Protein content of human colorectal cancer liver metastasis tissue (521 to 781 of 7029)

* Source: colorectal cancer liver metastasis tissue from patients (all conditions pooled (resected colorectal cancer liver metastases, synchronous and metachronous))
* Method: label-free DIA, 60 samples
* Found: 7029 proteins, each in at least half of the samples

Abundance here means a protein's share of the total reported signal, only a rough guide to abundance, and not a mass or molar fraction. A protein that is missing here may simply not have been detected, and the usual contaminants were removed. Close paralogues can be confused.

RPL5 (Large ribosomal subunit protein uL18) [P46777]: 0.036%; ALDH4A1 (Delta-1-pyrroline-5-carboxylate dehydrogenase, mitochondrial) [P30038]: 0.036%; RIDA (2-iminobutanoate/2-iminopropanoate deaminase) [P52758]: 0.036%; COX5B (Cytochrome c oxidase subunit 5B, mitochondrial) [P10606]: 0.036%; SYPL1 (Synaptophysin-like protein 1) [Q16563]: 0.036%; UGDH (UDP-glucose 6-dehydrogenase) [O60701]: 0.036%; EPB41L2 (Band 4.1-like protein 2) [O43491]: 0.036%; ARL6IP5 (PRA1 family protein 3) [O75915]: 0.036%; SUCLG2 (Succinate--CoA ligase [GDP-forming] subunit beta, mitochondrial) [Q96I99]: 0.036%; LTA4H (Leukotriene A-4 hydrolase) [P09960]: 0.036%; ITIH4 (Inter-alpha-trypsin inhibitor heavy chain H4) [Q14624]: 0.036%; EMILIN1 (EMILIN-1) [Q9Y6C2]: 0.036%; UGP2 (UTP--glucose-1-phosphate uridylyltransferase) [Q16851]: 0.036%; RPS21 (Small ribosomal subunit protein eS21) [P63220]: 0.036%; TIMP1 (Metalloproteinase inhibitor 1) [P01033]: 0.035%; EPHX1 (Epoxide hydrolase 1) [P07099]: 0.035%; CA2 (Carbonic anhydrase 2) [P00918]: 0.035%; IGKV4-1 (Immunoglobulin kappa variable 4-1) [P06312]: 0.035%; HDGF (Hepatoma-derived growth factor) [P51858]: 0.035%; MAOA (Amine oxidase [flavin-containing] A) [P21397]: 0.035%; NDUFS3 (NADH dehydrogenase [ubiquinone] iron-sulfur protein 3, mitochondrial) [O75489]: 0.035%; SRSF7 (Serine/arginine-rich splicing factor 7) [Q16629]: 0.035%; AK3 (GTP:AMP phosphotransferase AK3, mitochondrial) [Q9UIJ7]: 0.035%.
SCP2 (Sterol carrier protein 2) [P22307]: 0.035%; CKAP4 (Cytoskeleton-associated protein 4) [Q07065]: 0.035%; RPS20 (Small ribosomal subunit protein uS10) [P60866]: 0.035%; DPYSL3 (Dihydropyrimidinase-related protein 3) [Q14195]: 0.035%; EIF4H (Eukaryotic translation initiation factor 4H) [Q15056]: 0.035%; C1QB (Complement C1q subcomponent subunit B) [P02746]: 0.035%; SAR1B (Small COPII coat GTPase SAR1B) [Q9Y6B6]: 0.035%; SDHA (Succinate dehydrogenase [ubiquinone] flavoprotein subunit, mitochondrial) [P31040]: 0.035%; HRG (Histidine-rich glycoprotein) [P04196]: 0.035%; RPL28 (Large ribosomal subunit protein eL28) [P46779]: 0.035%; PLS3 (Plastin-3) [P13797]: 0.035%; ATP5PB (ATP synthase peripheral stalk subunit b, mitochondrial) [P24539]: 0.034%; IGHV3-7 (Immunoglobulin heavy variable 3-7) [P01780]: 0.034%; IGHG3 (Immunoglobulin heavy constant gamma 3) [P01860]: 0.034%; RPS11 (Small ribosomal subunit protein uS17) [P62280]: 0.034%; HNRNPA0 (Heterogeneous nuclear ribonucleoprotein A0) [Q13151]: 0.034%; TMPO (Lamina-associated polypeptide 2, isoforms beta/gamma) [P42167]: 0.034%; KPNB1 (Importin subunit beta-1) [Q14974]: 0.034%; ARPC1B (Actin-related protein 2/3 complex subunit 1B) [O15143]: 0.034%; SLC25A4/SLC25A6 (ADP/ATP translocase 1) [P12235]: 0.034%; SYNGR2 (Synaptogyrin-2) [O43760]: 0.034%; RRBP1 (Ribosome-binding protein 1) [Q9P2E9]: 0.034%; PSMA4 (Proteasome subunit alpha type-4) [P25789]: 0.034%.
ZYX (Zyxin) [Q15942]: 0.034%; HNRNPF (Heterogeneous nuclear ribonucleoprotein F) [P52597]: 0.034%; HIBADH (3-hydroxyisobutyrate dehydrogenase, mitochondrial) [P31937]: 0.034%; HSD17B12 (Very-long-chain 3-oxoacyl-CoA reductase) [Q53GQ0]: 0.034%; TUBB6/TUBB3 (Tubulin beta-6 chain) [Q9BUF5]: 0.034%; PTBP1 (Polypyrimidine tract-binding protein 1) [P26599]: 0.034%; ATP5PD (ATP synthase peripheral stalk subunit d, mitochondrial) [O75947]: 0.033%; ALDH1B1 (Aldehyde dehydrogenase X, mitochondrial) [P30837]: 0.033%; SRI (Sorcin) [P30626]: 0.033%; PTMA (Prothymosin alpha) [P06454]: 0.033%; CRYZ (Quinone oxidoreductase) [Q08257]: 0.033%; KCTD12/KCTD16 (BTB/POZ domain-containing protein KCTD12) [Q96CX2]: 0.033%; PSMA5 (Proteasome subunit alpha type-5) [P28066]: 0.033%; ASAH1 (Acid ceramidase) [Q13510]: 0.033%; HNRNPL (Heterogeneous nuclear ribonucleoprotein L) [P14866]: 0.033%; CAPN1 (Calpain-1 catalytic subunit) [P07384]: 0.033%; ALDH9A1 (4-trimethylaminobutyraldehyde dehydrogenase) [P49189]: 0.033%; NIPSNAP1 (Protein NipSnap homolog 1) [Q9BPW8]: 0.033%; CRIP1 (Cysteine-rich protein 1) [P50238]: 0.033%; RPL35A (Large ribosomal subunit protein eL33) [P18077]: 0.033%; GFPT1 (Glutamine--fructose-6-phosphate aminotransferase [isomerizing] 1) [Q06210]: 0.033%; A1BG (Alpha-1B-glycoprotein) [P04217]: 0.033%; MTCH2 (Mitochondrial carrier homolog 2) [Q9Y6C9]: 0.033%.
PNP (Purine nucleoside phosphorylase) [P00491]: 0.033%; EZR (Ezrin) [P15311]: 0.033%; HYOU1 (Hypoxia up-regulated protein 1) [Q9Y4L1]: 0.033%; AKR1B1 (Aldo-keto reductase family 1 member B1) [P15121]: 0.032%; ERP44 (Endoplasmic reticulum resident protein 44) [Q9BS26]: 0.032%; TMED10 (Transmembrane emp24 domain-containing protein 10) [P49755]: 0.032%; CCT6A (T-complex protein 1 subunit zeta) [P40227]: 0.032%; JUP (Junction plakoglobin) [P14923]: 0.032%; PDHA2/PDHA1 (Pyruvate dehydrogenase E1 component subunit alpha, testis-specific form, mitochondrial) [P29803]: 0.032%; ARHGAP1 (Rho GTPase-activating protein 1) [Q07960]: 0.032%; VIL1 (Villin-1) [P09327]: 0.032%; NOP58 (Nucleolar protein 58) [Q9Y2X3]: 0.032%; RAB5C (Ras-related protein Rab-5C) [P51148]: 0.032%; TOP1 (DNA topoisomerase 1) [P11387]: 0.032%; ITGB2 (Integrin beta-2) [P05107]: 0.032%; NNMT (Nicotinamide N-methyltransferase) [P40261]: 0.032%; GLO1 (Lactoylglutathione lyase) [Q04760]: 0.032%; PON2 (Serum paraoxonase/arylesterase 2) [Q15165]: 0.032%; TPD52L2 (Tumor protein D54) [O43399]: 0.032%; DYNC1H1 (Cytoplasmic dynein 1 heavy chain 1) [Q14204]: 0.032%; TCP1 (T-complex protein 1 subunit alpha) [P17987]: 0.032%; PGM2 (Phosphopentomutase) [Q96G03]: 0.032%; AHSG (Alpha-2-HS-glycoprotein) [P02765]: 0.032%.
SSBP1 (Single-stranded DNA-binding protein, mitochondrial) [Q04837]: 0.032%; KHSRP (Far upstream element-binding protein 2) [Q92945]: 0.032%; GGH (Gamma-glutamyl hydrolase) [Q92820]: 0.032%; FH (Fumarate hydratase, mitochondrial) [P07954]: 0.031%; ELOB (Elongin-B) [Q15370]: 0.031%; MYH11 (Myosin-11) [P35749]: 0.031%; TRA2B (Transformer-2 protein homolog beta) [P62995]: 0.031%; SSR1 (Translocon-associated protein subunit alpha) [P43307]: 0.031%; SH3BGRL (Adapter SH3BGRL) [O75368]: 0.031%; RALY (RNA-binding protein Raly) [Q9UKM9]: 0.031%; FERMT3 (Fermitin family homolog 3) [Q86UX7]: 0.031%; SDHB (Succinate dehydrogenase [ubiquinone] iron-sulfur subunit, mitochondrial) [P21912]: 0.031%; PRDX4 (Peroxiredoxin-4) [Q13162]: 0.031%; COPB1 (Coatomer subunit beta) [P53618]: 0.031%; HACD3 (Very-long-chain (3R)-3-hydroxyacyl-CoA dehydratase 3) [Q9P035]: 0.031%; HMGA1 (High mobility group protein HMG-I/HMG-Y) [P17096]: 0.031%; RPL36 (Large ribosomal subunit protein eL36) [Q9Y3U8]: 0.031%; GPX3 (Glutathione peroxidase 3) [P22352]: 0.031%; STT3B (Dolichyl-diphosphooligosaccharide--protein glycosyltransferase subunit STT3B) [Q8TCJ2]: 0.031%; SNRPB (Small nuclear ribonucleoprotein-associated proteins B and B') [P14678]: 0.031%; ACADM (Medium-chain specific acyl-CoA dehydrogenase, mitochondrial) [P11310]: 0.031%; EML4 (Echinoderm microtubule-associated protein-like 4) [Q9HC35]: 0.031%; FASN (Fatty acid synthase) [P49327]: 0.031%.
MAP4 (Microtubule-associated protein 4) [P27816]: 0.03%; CAND1 (Cullin-associated NEDD8-dissociated protein 1) [Q86VP6]: 0.03%; HINT1 (Adenosine 5'-monophosphoramidase HINT1) [P49773]: 0.03%; UBE2I (SUMO-conjugating enzyme UBC9) [P63279]: 0.03%; RPL9 (Large ribosomal subunit protein uL6) [P32969]: 0.03%; UBE2V2 (Ubiquitin-conjugating enzyme E2 variant 2) [Q15819]: 0.03%; HDAC3 (Histone deacetylase 3) [O15379]: 0.03%; TUBA3D/TUBA1A/TUBA3E/… (Tubulin alpha-3D chain) [P0DPH8]: 0.03%; EPCAM (Epithelial cell adhesion molecule) [P16422]: 0.03%; C8G (Complement component C8 gamma chain) [P07360]: 0.03%; RNPEP (Aminopeptidase B) [Q9H4A4]: 0.03%; PTGES3 (Prostaglandin E synthase 3) [Q15185]: 0.03%; UBE2V1 (Ubiquitin-conjugating enzyme E2 variant 1) [Q13404]: 0.03%; MLEC (Malectin) [Q14165]: 0.03%; ACP1 (Low molecular weight phosphotyrosine protein phosphatase) [P24666]: 0.03%; SRSF2 (Serine/arginine-rich splicing factor 2) [Q01130]: 0.029%; CRYL1 (Lambda-crystallin homolog) [Q9Y2S2]: 0.029%; MPST (3-mercaptopyruvate sulfurtransferase) [P25325]: 0.029%; HSPA4 (Heat shock 70 kDa protein 4) [P34932]: 0.029%; GPX2 (Glutathione peroxidase 2) [P18283]: 0.029%; SEC61B (Protein transport protein Sec61 subunit beta) [P60468]: 0.029%; STT3A (Dolichyl-diphosphooligosaccharide--protein glycosyltransferase subunit STT3A) [P46977]: 0.029%; EML5 (Echinoderm microtubule-associated protein-like 5) [Q05BV3]: 0.029%.
SAMHD1 (Deoxynucleoside triphosphate triphosphohydrolase SAMHD1) [Q9Y3Z3]: 0.029%; COMT (Catechol O-methyltransferase) [P21964]: 0.029%; PRKDC (DNA-dependent protein kinase catalytic subunit) [P78527]: 0.029%; ACTR1A (Alpha-centractin) [P61163]: 0.029%; SF3B3 (Splicing factor 3B subunit 3) [Q15393]: 0.029%; ATP5MK (ATP synthase F(0) complex subunit k, mitochondrial) [Q96IX5]: 0.029%; NIT2 (Omega-amidase NIT2) [Q9NQR4]: 0.029%; AZU1 (Azurocidin) [P20160]: 0.029%; HSD17B11 (Estradiol 17-beta-dehydrogenase 11) [Q8NBQ5]: 0.029%; UBE2L5/UBE2L3 (Ubiquitin-conjugating enzyme E2 L5) [A0A1B0GUS4]: 0.028%; CD9 (CD9 antigen) [P21926]: 0.028%; CTNNA1/CTNNA2 (Catenin alpha-1) [P35221]: 0.028%; CNN3 (Calponin-3) [Q15417]: 0.028%; CYRIB (CYFIP-related Rac1 interactor B) [Q9NUQ9]: 0.028%; SFXN1 (Sideroflexin-1) [Q9H9B4]: 0.028%; RAB10 (Ras-related protein Rab-10) [P61026]: 0.028%; ATP2A2 (Sarcoplasmic/endoplasmic reticulum calcium ATPase 2) [P16615]: 0.028%; NAP1L1 (Nucleosome assembly protein 1-like 1) [P55209]: 0.028%; COX7A2 (Cytochrome c oxidase subunit 7A2, mitochondrial) [P14406]: 0.028%; PSMA3 (Proteasome subunit alpha type-3) [P25788]: 0.028%; VPS26A (Vacuolar protein sorting-associated protein 26A) [O75436]: 0.028%; CALU (Calumenin) [O43852]: 0.028%; EIF4A3 (Eukaryotic initiation factor 4A-III) [P38919]: 0.028%.
ALDH6A1 (Methylmalonate-semialdehyde/malonate-semialdehyde dehydrogenase [acylating], mitochondrial) [Q02252]: 0.028%; SSB (Lupus La protein) [P05455]: 0.028%; RPL3 (Large ribosomal subunit protein uL3) [P39023]: 0.028%; HEBP2 (Heme-binding protein 2) [Q9Y5Z4]: 0.028%; H1-10 (Histone H1.10) [Q92522]: 0.028%; FMOD (Fibromodulin) [Q06828]: 0.028%; MYO18B (Unconventional myosin-XVIIIb) [Q8IUG5]: 0.028%; SNRPG/SNRPGP15 (Small nuclear ribonucleoprotein G) [P62308]: 0.027%; FBLN1 (Fibulin-1) [P23142]: 0.027%; RBM39 (RNA-binding protein 39) [Q14498]: 0.027%; CARHSP1 (Calcium-regulated heat-stable protein 1) [Q9Y2V2]: 0.027%; TSPAN8 (Tetraspanin-8) [P19075]: 0.027%; SERPINB9 (Serpin B9) [P50453]: 0.027%; TUBAL3 (Tubulin alpha chain-like 3) [A6NHL2]: 0.027%; PSMB3 (Proteasome subunit beta type-3) [P49720]: 0.027%; TMED2 (Transmembrane emp24 domain-containing protein 2) [Q15363]: 0.027%; AGT (Angiotensinogen) [P01019]: 0.027%; LCN2 (Neutrophil gelatinase-associated lipocalin) [P80188]: 0.027%; HSPH1 (Heat shock protein 105 kDa) [Q92598]: 0.027%; FBL (rRNA 2'-O-methyltransferase fibrillarin) [P22087]: 0.027%; COPB2 (Coatomer subunit beta') [P35606]: 0.027%; ST13/ST13P5 (Hsc70-interacting protein) [P50502]: 0.027%; LMNB2 (Lamin-B2) [Q03252]: 0.027%.
PSMB6 (Proteasome subunit beta type-6) [P28072]: 0.027%; MCTS1 (Malignant T-cell-amplified sequence 1) [Q9ULC4]: 0.027%; SEC22B (Vesicle-trafficking protein SEC22b) [O75396]: 0.027%; ATP6V1A (V-type proton ATPase catalytic subunit A) [P38606]: 0.027%; IGKV1-5 (Immunoglobulin kappa light chain) [P0DOX7]: 0.027%; GCA (Grancalcin) [P28676]: 0.027%; BSG (Basigin) [P35613]: 0.027%; PDHB (Pyruvate dehydrogenase E1 component subunit beta, mitochondrial) [P11177]: 0.026%; GDI1 (Rab GDP dissociation inhibitor alpha) [P31150]: 0.026%; HDAC1 (Histone deacetylase 1) [Q13547]: 0.026%; IGHV3-15 (Immunoglobulin heavy variable 3-15) [A0A0B4J1V0]: 0.026%; SULT1A1/SULT1A2 (Sulfotransferase 1A1) [P50225]: 0.026%; EIF2S1 (Eukaryotic translation initiation factor 2 subunit 1) [P05198]: 0.026%; ALDH7A1 (Alpha-aminoadipic semialdehyde dehydrogenase) [P49419]: 0.026%; SLC25A13 (Electrogenic aspartate/glutamate antiporter SLC25A13, mitochondrial) [Q9UJS0]: 0.026%; H2BC11/H2BC21/H2BC17/… (Histone H2B type 1-J) [P06899]: 0.026%; VPS35 (Vacuolar protein sorting-associated protein 35) [Q96QK1]: 0.026%; ANXA7 (Annexin A7) [P20073]: 0.026%; G6PD (Glucose-6-phosphate 1-dehydrogenase) [P11413]: 0.026%; ACSL5 (Long-chain-fatty-acid--CoA ligase 5) [Q9ULC5]: 0.026%; ELAVL1 (ELAV-like protein 1) [Q15717]: 0.026%; RAB14 (Ras-related protein Rab-14) [P61106]: 0.026%; PDCD6IP (Programmed cell death 6-interacting protein) [Q8WUM4]: 0.026%.
COL5A1 (Collagen alpha-1(V) chain) [P20908]: 0.026%; RPL32 (Large ribosomal subunit protein eL32) [P62910]: 0.026%; CLTA (Clathrin light chain A) [P09496]: 0.026%; PSAP (Prosaposin) [P07602]: 0.026%; ERLIN2 (Erlin-2) [O94905]: 0.026%; ADH1C (Alcohol dehydrogenase 1C) [P00326]: 0.026%; GNAI3 (Guanine nucleotide-binding protein G(i) subunit alpha-3) [P08754]: 0.026%; HBG1/HBG2 (Hemoglobin subunit gamma-1) [P69891]: 0.026%; ACTG2 (Actin, gamma-enteric smooth muscle) [P63267]: 0.025%; CSE1L (Exportin-2) [P55060]: 0.025%; IVD (Isovaleryl-CoA dehydrogenase, mitochondrial) [P26440]: 0.025%; RPL37A/RPL37AP8 (Large ribosomal subunit protein eL43) [P61513]: 0.025%; ACOT13 (Acyl-coenzyme A thioesterase 13) [Q9NPJ3]: 0.025%; NAP1L4 (Nucleosome assembly protein 1-like 4) [Q99733]: 0.025%; MNDA (Myeloid cell nuclear differentiation antigen) [P41218]: 0.025%; SKP1 (S-phase kinase-associated protein 1) [P63208]: 0.025%; BHMT/BHMT2 (Betaine--homocysteine S-methyltransferase 1) [Q93088]: 0.025%; EFEMP1 (EGF-containing fibulin-like extracellular matrix protein 1) [Q12805]: 0.025%; ARCN1 (Coatomer subunit delta) [P48444]: 0.025%; ECI1 (Enoyl-CoA delta isomerase 1, mitochondrial) [P42126]: 0.025%; GOT1 (Aspartate aminotransferase, cytoplasmic) [P17174]: 0.025%; TXNDC17 (Thioredoxin domain-containing protein 17) [Q9BRA2]: 0.025%; NNT (NAD(P) transhydrogenase, mitochondrial) [Q13423]: 0.025%.
GRHPR (Glyoxylate reductase/hydroxypyruvate reductase) [Q9UBQ7]: 0.025%; MAGOH/MAGOHB (Protein mago nashi homolog) [P61326]: 0.025%; HNRNPH3 (Heterogeneous nuclear ribonucleoprotein H3) [P31942]: 0.025%; DEK (Protein DEK) [P35659]: 0.025%; RPS17 (Small ribosomal subunit protein eS17) [P08708]: 0.025%; NDRG1 (Protein NDRG1) [Q92597]: 0.025%; RTN4 (Reticulon-4) [Q9NQC3]: 0.025%; FUBP1 (Far upstream element-binding protein 1) [Q96AE4]: 0.025%; CDH17 (Cadherin-17) [Q12864]: 0.025%; GATD3 (Glutamine amidotransferase-like class 1 domain-containing protein 3, mitochondrial) [P0DPI2]: 0.025%; PSMA2 (Proteasome subunit alpha type-2) [P25787]: 0.025%; COL18A1 (Collagen alpha-1(XVIII) chain) [P39060]: 0.025%; MAT2A (S-adenosylmethionine synthase isoform type-2) [P31153]: 0.025%; NUP205 (Nuclear pore complex protein Nup205) [Q92621]: 0.024%; ACAA1 (3-ketoacyl-CoA thiolase, peroxisomal) [P09110]: 0.024%; EFHD2 (EF-hand domain-containing protein D2) [Q96C19]: 0.024%; FAH (Fumarylacetoacetase) [P16930]: 0.024%; MRTO4 (mRNA turnover protein 4 homolog) [Q9UKD2]: 0.024%; KARS1 (Lysine--tRNA ligase) [Q15046]: 0.024%; CNN1 (Calponin-1) [P51911]: 0.024%; APOD (Apolipoprotein D) [P05090]: 0.024%; RPS27/RPS27L (Small ribosomal subunit protein eS27) [P42677]: 0.024%; PAICS (Bifunctional phosphoribosylaminoimidazole carboxylase/phosphoribosylaminoimidazole succinocarboxamide synthetase) [P22234]: 0.024%.
BDH1 (D-beta-hydroxybutyrate dehydrogenase, mitochondrial) [Q02338]: 0.024%; MARS1 (Methionine--tRNA ligase, cytoplasmic) [P56192]: 0.024%; SAA4 (Serum amyloid A-4 protein) [P35542]: 0.024%; PCBD1 (Pterin-4-alpha-carbinolamine dehydratase) [P61457]: 0.024%; TMEM205 (Transmembrane protein 205) [Q6UW68]: 0.024%; C8B (Complement component C8 beta chain) [P07358]: 0.024%; TMX1 (Thioredoxin-related transmembrane protein 1) [Q9H3N1]: 0.024%; HEXB (Beta-hexosaminidase subunit beta) [P07686]: 0.024%.